**gtf-2f2 General transcription factor IIF subunit 2, Caenorhabditis elegans [Q8MYM8]**

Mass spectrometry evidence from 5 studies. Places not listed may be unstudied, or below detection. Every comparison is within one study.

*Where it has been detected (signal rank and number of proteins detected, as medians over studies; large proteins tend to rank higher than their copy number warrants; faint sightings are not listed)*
  whole organism: #2300 of 5100 (3 studies, 1900 to 3000)
  young adult: #2700 of 4900 (1 study)
  whole animal: #3300 of 6000 (1 study)